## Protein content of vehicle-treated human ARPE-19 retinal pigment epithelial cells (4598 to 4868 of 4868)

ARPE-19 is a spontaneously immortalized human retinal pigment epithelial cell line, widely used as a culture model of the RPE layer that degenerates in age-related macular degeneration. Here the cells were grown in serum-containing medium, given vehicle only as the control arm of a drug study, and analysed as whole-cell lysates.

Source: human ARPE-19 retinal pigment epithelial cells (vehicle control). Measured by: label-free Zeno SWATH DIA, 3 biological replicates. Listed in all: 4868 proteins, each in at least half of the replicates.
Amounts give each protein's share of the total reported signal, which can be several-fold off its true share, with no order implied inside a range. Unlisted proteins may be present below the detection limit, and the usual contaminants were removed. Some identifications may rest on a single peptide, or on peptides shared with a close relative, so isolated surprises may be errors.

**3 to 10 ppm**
- Protein AAR2 homolog (AAR2)
- ATP-binding cassette sub-family B member 10, mitochondrial (ABCB10)
- Tyrosine-protein kinase ABL2 (ABL2)
- Activator of basal transcription 1 (ABT1)
- Acyl-CoA dehydrogenase family member 11 (ACAD11)
- Isobutyryl-CoA dehydrogenase, mitochondrial (ACAD8)
- Arf-GAP with coiled-coil, ANK repeat and PH domain-containing protein 2 (ACAP2)
- 1-acyl-sn-glycerol-3-phosphate acyltransferase alpha (AGPAT1)
- LIM domain-containing protein ajuba (AJUBA)
- A-kinase anchor protein 17A (AKAP17A)
- Aldehyde dehydrogenase family 3 member B1 (ALDH3B1)
- Ankyrin-3 (ANK3)
- Rho GTPase-activating protein 10 (ARHGAP10)
- Rho guanine nucleotide exchange factor 12 (ARHGEF12)
- Isoaspartyl peptidase/L-asparaginase (ASRGL1)
- Attractin (ATRN)
- BLOC-1-related complex subunit 5 (BORCS5)
- BLOC-1-related complex subunit 6 (BORCS6)
- Bisphosphoglycerate mutase (BPGM)
- Bromodomain-containing protein 1 (BRD1)
- BTB/POZ domain-containing protein 1 (BTBD1)
- C2 domain-containing protein 5 (C2CD5)
- Complement C3 (C3)
- UPF0489 protein C5orf22 (C5orf22)
- Soluble calcium-activated nucleotidase 1 (CANT1)
- Macrophage-capping protein (CAPG)
- Cdc42 effector protein 2 (CDC42EP2)
- Cyclin-dependent kinase 13 (CDK13)
- Cyclin-dependent kinase 7 (CDK7)
- Centrosomal protein of 41 kDa (CEP41)
- Centrosomal protein 43 (CEP43)
- MICOS complex subunit MIC25 (CHCHD6)
- Protein CLN8 (CLN8)
- CCR4-NOT transcription complex subunit 6 (CNOT6)
- Collagen alpha-1(V) chain (COL5A1)
- Atypical kinase COQ8A, mitochondrial (COQ8A)
- Atypical kinase COQ8B, mitochondrial (COQ8B)
- Copine-5 (CPNE5)
- Cysteine-rich protein 2 (CRIP2)
- Carboxy-terminal domain RNA polymerase II polypeptide A small phosphatase 1 (CTDSP1)
- Probable ATP-dependent RNA helicase DDX49 (DDX49)
- ATP-dependent RNA helicase DDX51 (DDX51)
- Dihydrofolate reductase 2, mitochondrial (DHFR2)
- ATP-dependent RNA helicase DHX8 (DHX8)
- DnaJ homolog subfamily B member 2 (DNAJB2)
- tRNA-dihydrouridine(20) synthase [NAD(P)+]-like (DUS2)
- Segment polarity protein dishevelled homolog DVL-3 (DVL3)
- Polycomb protein EED (EED)
- Eukaryotic elongation factor 2 kinase (EEF2K)
- Prolyl hydroxylase EGLN3 (EGLN3)
- Endonuclease G, mitochondrial (ENDOG)
- Ectonucleoside triphosphate diphosphohydrolase 4 (ENTPD4)
- EGF domain-specific O-linked N-acetylglucosamine transferase (EOGT)
- Exostosin-2 (EXT2)
- Protein FAM210A (FAM210A)
- Filamin-binding LIM protein 1 (FBLIM1)
- rRNA-processing protein FCF1 homolog (FCF1)
- F-BAR and double SH3 domains protein 1 (FCHSD1)
- FLYWCH family member 2 (FLYWCH2)
- Formin-binding protein 4 (FNBP4)
- Galactose-1-phosphate uridylyltransferase (GALT)
- Ganglioside-induced differentiation-associated protein 1 (GDAP1)
- Gamma-glutamylaminecyclotransferase (GGACT)
- GH3 domain-containing protein (GHDC)
- DNA replication complex GINS protein SLD5 (GINS4)
- mRNA export factor GLE1 (GLE1)
- Glutamine synthetase (GLUL)
- Nucleolar GTP-binding protein 2 (GNL2)
- Dihydroxyacetone phosphate acyltransferase (GNPAT)
- Glycerol-3-phosphate acyltransferase 4 (GPAT4)
- G-protein-signaling modulator 1 (GPSM1)
- Histone deacetylase 4 (HDAC4)
- Haloacid dehalogenase-like hydrolase domain-containing protein 3 (HDHD3)
- Probable helicase with zinc finger domain (HELZ)
- Huntingtin-interacting protein 1 (HIP1)
- Biotin--protein ligase (HLCS)
- BLOC-2 complex member HPS3 (HPS3)
- Interferon-induced transmembrane protein 2 (IFITM2)
- Integrator complex subunit 10 (INTS10)
- Integrator complex subunit 14 (INTS14)
- BTB/POZ domain-containing protein KCTD21 (KCTD21)
- Uncharacterized protein KIAA2013 (KIAA2013)
- Kinesin-like protein KIF13B (KIF13B)
- Kinesin-like protein KIF23 (KIF23)
- Chromosome-associated kinesin KIF4A (KIF4A)
- La-related protein 6 (LARP6)
- Leptin receptor gene-related protein (LEPROT)
- Phosphatidate phosphatase LPIN1 (LPIN1)
- LysM and putative peptidoglycan-binding domain-containing protein 1 (LYSMD1)
- Alpha-mannosidase 2x (MAN2A2)
- Mitogen-activated protein kinase kinase kinase 2 (MAP3K2)
- Mitogen-activated protein kinase kinase kinase 7 (MAP3K7)
- Mitogen-activated protein kinase kinase kinase kinase 3 (MAP4K3)
- MAP/microtubule affinity-regulating kinase 3 (MARK3)
- Mediator of DNA damage checkpoint protein 1 (MDC1)
- Mediator of RNA polymerase II transcription subunit 30 (MED30)
- Mediator of RNA polymerase II transcription subunit 4 (MED4)
- Mediator of RNA polymerase II transcription subunit 8 (MED8)
- Calcium uptake protein 1, mitochondrial (MICU1)
- ATPase MORC2 (MORC2)
- Mitochondrial pyruvate carrier 2 (MPC2)
- Small ribosomal subunit protein bS18m (MRPS18C)
- Microtubule cross-linking factor 1 (MTCL1)
- Mitochondrial fission process protein 1 (MTFP1)
- Myotubularin (MTM1)
- N-alpha-acetyltransferase 38, NatC auxiliary subunit (NAA38)
- N-alpha-acetyltransferase 40 (NAA40)
- SOSS complex subunit B1 (NABP2)
- NAD kinase 2, mitochondrial (NADK2)
- Natural cytotoxicity triggering receptor 3 ligand 1 (NCR3LG1)
- NADH dehydrogenase [ubiquinone] 1 beta subcomplex subunit 6 (NDUFB6)
- Neurofascin (NFASC)
- Protein Niban 1 (NIBAN1)
- Nuclear receptor 2C2-associated protein (NR2C2AP)
- Histone-lysine N-methyltransferase NSD2 (NSD2)
- E3 SUMO-protein ligase NSE2 (NSMCE2)
- Oxidized purine nucleoside triphosphate hydrolase (NUDT1)
- Obscurin-like protein 1 (OBSL1)
- Transmembrane prolyl 4-hydroxylase (P4HTM)
- Poly(A)-specific ribonuclease PARN (PARN)
- Prenylcysteine oxidase 1-like (PCYOX1L)
- Phosducin-like protein (PDCL)
- Putative 3-phosphoinositide-dependent protein kinase 2 (PDPK2P)
- Phosphatidylethanolamine N-methyltransferase (PEMT)
- Peroxisomal membrane protein PEX16 (PEX16)
- CDP-diacylglycerol--glycerol-3-phosphate 3-phosphatidyltransferase, mitochondrial (PGS1)
- Polyhomeotic-like protein 3 (PHC3)
- Pleckstrin homology-like domain family A member 1 (PHLDA1)
- Phosphatidylinositol 4,5-bisphosphate 3-kinase catalytic subunit beta isoform (PIK3CB)
- Phosphatidylinositol 4,5-bisphosphate 3-kinase catalytic subunit delta isoform (PIK3CD)
- Phosphatidylinositol 3-kinase regulatory subunit alpha (PIK3R1)
- Polycystin-2 (PKD2)
- 1-phosphatidylinositol 4,5-bisphosphate phosphodiesterase delta-1 (PLCD1)
- Phospholipase D1 (PLD1)
- Pleckstrin homology domain-containing family M member 2 (PLEKHM2)
- Polyamine-modulated factor 1 (PMF1)
- DNA polymerase delta subunit 3 (POLD3)
- DNA-directed RNA polymerase I subunit RPA43 (POLR1F)
- DNA-directed RNA polymerase III subunit RPC3 (POLR3C)
- Liprin-alpha-3 (PPFIA3)
- Protein phosphatase 1 regulatory subunit 21 (PPP1R21)
- Serine/threonine-protein phosphatase 4 regulatory subunit 2 (PPP4R2)
- Proline-rich protein PRCC (PRCC)
- PSME3-interacting protein (PSME3IP1)
- Proline-serine-threonine phosphatase-interacting protein 2 (PSTPIP2)
- Protein tyrosine phosphatase type IVA 2 (PTP4A2)
- Tyrosine-protein phosphatase non-receptor type 2 (PTPN2)
- Pseudouridylate synthase 1 homolog (PUS1)
- Uncharacterized protein FLJ45252 (Q6ZSR9)
- R3H and coiled-coil domain-containing protein 1 (R3HCC1)
- Rab11 family-interacting protein 2 (RAB11FIP2)
- Ran-binding protein 6 (RANBP6)
- Recombining binding protein suppressor of hairless (RBPJ)
- Receptor expression-enhancing protein 4 (REEP4)
- RalBP1-associated Eps domain-containing protein 1 (REPS1)
- Arginine-glutamic acid dipeptide repeats protein (RERE)
- Reticulophagy regulator 2 (RETREG2)
- Mitochondrial Rho GTPase 1 (RHOT1)
- Rhophilin-2 (RHPN2)
- E3 ubiquitin-protein ligase RNF167 (RNF167)
- E3 ubiquitin-protein ligase RNF31 (RNF31)
- mRNA-capping enzyme (RNGTT)
- Ribosome production factor 1 (RPF1)
- Ribose-5-phosphate isomerase (RPIA)
- Lysine-specific demethylase 9 (RSBN1)
- Arginine/serine-rich coiled-coil protein 2 (RSRC2)
- Protein strawberry notch homolog 1 (SBNO1)
- Secernin-3 (SCRN3)
- Semaphorin-3B (SEMA3B)
- Histone-lysine N-methyltransferase SETD1A (SETD1A)
- Splicing factor 3B subunit 4 (SF3B4)
- Splicing factor, suppressor of white-apricot homolog (SFSWAP)
- SH3 domain-containing protein 19 (SH3D19)
- SH2 domain-containing adapter protein B (SHB)
- Protein Shroom3 (SHROOM3)
- Solute carrier family 12 member 9 (SLC12A9)
- Mitochondrial thiamine pyrophosphate carrier (SLC25A19)
- Proton-coupled zinc antiporter SLC30A5 (SLC30A5)
- Zinc transporter 6 (SLC30A6)
- Proton-coupled zinc antiporter SLC30A9, mitochondrial (SLC30A9)
- SLIT and NTRK-like protein 4 (SLITRK4)
- Ribosome biogenesis protein SLX9 homolog (SLX9)
- SWI/SNF-related matrix-associated actin-dependent regulator of chromatin subfamily A containing DEAD/H box 1 (SMARCAD1)
- Son of sevenless homolog 2 (SOS2)
- Spermatogenesis-associated protein 20 (SPATA20)
- Spermatogenesis-associated serine-rich protein 2 (SPATS2)
- Kinetochore protein Spc25 (SPC25)
- S1 RNA-binding domain-containing protein 1 (SRBD1)
- CMP-N-acetylneuraminate-beta-galactosamide-alpha-2,3-sialyltransferase 4 (ST3GAL4)
- Transforming acidic coiled-coil-containing protein 3 (TACC3)
- Transcription initiation factor TFIID subunit 9B (TAF9B)
- TATA box-binding protein-like 1 (TBPL1)
- Transcription elongation factor A protein 2 (TCEA2)
- Tyrosyl-DNA phosphodiesterase 2 (TDP2)
- Dimethyladenosine transferase 1, mitochondrial (TFB1M)
- TLE family member 5 (TLE5)
- Protein TMED8 (TMED8)
- Transmembrane protein 184C (TMEM184C)
- Transmembrane protein 209 (TMEM209)
- Transmembrane protein 87B (TMEM87B)
- Proton-transporting V-type ATPase complex assembly regulator TMEM9 (TMEM9)
- TATA element modulatory factor (TMF1)
- E3 ubiquitin-protein ligase TRIM38 (TRIM38)
- E3 ubiquitin-protein ligase TRIM58 (TRIM58)
- Thyroid receptor-interacting protein 11 (TRIP11)
- tRNA (guanine(10)-N(2))-methyltransferase TRMT11 (TRMT11)
- tRNA (guanine(27)-N(2))-dimethyltransferase (TRMT1L)
- Hamartin (TSC1)
- TSC22 domain family protein 4 (TSC22D4)
- Tetratricopeptide repeat protein 38 (TTC38)
- TELO2-interacting protein 1 homolog (TTI1)
- Ubiquitin-conjugating enzyme E2 J1 (UBE2J1)
- Ubiquitin domain-containing protein 1 (UBTD1)
- Ubiquitin domain-containing protein 2 (UBTD2)
- Ufm1-specific protease 2 (UFSP2)
- Regulator of nonsense transcripts 3B (UPF3B)
- Nucleolar pre-ribosomal-associated protein 1 (URB1)
- Unhealthy ribosome biogenesis protein 2 homolog (URB2)
- Ubiquitin carboxyl-terminal hydrolase 25 (USP25)
- Ubiquitin carboxyl-terminal hydrolase 32 (USP32)
- von Willebrand factor A domain-containing protein 8 (VWA8)
- Tryptophan--tRNA ligase, mitochondrial (WARS2)
- pre-mRNA 3' end processing protein WDR33 (WDR33)
- WD repeat-containing protein 41 (WDR41)
- WD repeat-containing protein 47 (WDR47)
- WD repeat-containing protein 48 (WDR48)
- Pre-mRNA-splicing regulator WTAP (WTAP)
- Xaa-Pro aminopeptidase 3 (XPNPEP3)
- Zinc finger CCCH domain-containing protein 4 (ZC3H4)
- Palmitoyltransferase ZDHHC3 (ZDHHC3)
- Palmitoyltransferase ZDHHC5 (ZDHHC5)
- Protein zer-1 homolog (ZER1)
- E3 ubiquitin-protein ligase ZFP91 (ZFP91)
- Protein zwilch homolog (ZWILCH)

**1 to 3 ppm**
- N(4)-(beta-N-acetylglucosaminyl)-L-asparaginase (AGA)
- CUGBP Elav-like family member 2 (CELF2)
- Cytoskeleton-associated protein 2 (CKAP2)
- Collagen alpha-1(VI) chain (COL6A1)
- Coronin-1A (CORO1A)
- Death-associated protein kinase 1 (DAPK1)
- Triacylglycerol hydrolase DDHD2 (DDHD2)
- Transcription factor E2F4 (E2F4)
- Protein FAM234A (FAM234A)
- FAST kinase domain-containing protein 5, mitochondrial (FASTKD5)
- Galactocerebrosidase (GALC)
- Guanine nucleotide-binding protein subunit beta-like protein 1 (GNB1L)
- GPN-loop GTPase 3 (GPN3)
- Intracellular hyaluronan-binding protein 4 (HABP4)
- Protein HIRA (HIRA)
- Transcription factor Jun (JUN)
- Lysine-rich nucleolar protein 1 (KNOP1)
- MAP7 domain-containing protein 3 (MAP7D3)
- MORF4 family-associated protein 1 (MRFAP1)
- 28S rRNA (cytosine-C(5))-methyltransferase (NSUN5)
- PAX3- and PAX7-binding protein 1 (PAXBP1)
- RNA-binding protein 45 (RBM45)
- Protein SCAF11 (SCAF11)
- SAGA-associated factor 29 (SGF29)
- Protein spinster homolog 1 (SPNS1)
- Protein phosphatase Slingshot homolog 1 (SSH1)
- Serine/threonine-protein kinase STK11 (STK11)
- Striatin-interacting protein 2 (STRIP2)
- SURP and G-patch domain-containing protein 1 (SUGP1)
- TBC1 domain family member 24 (TBC1D24)
- Tudor domain-containing protein 7 (TDRD7)
- Tudor and KH domain-containing protein (TDRKH)
- Transmembrane protein 101 (TMEM101)
- Two pore channel protein 1 (TPCN1)
- Upstream stimulatory factor 2 (USF2)
- U3 small nucleolar RNA-associated protein 25 homolog (UTP25)
- WD repeat domain phosphoinositide-interacting protein 4 (WDR45)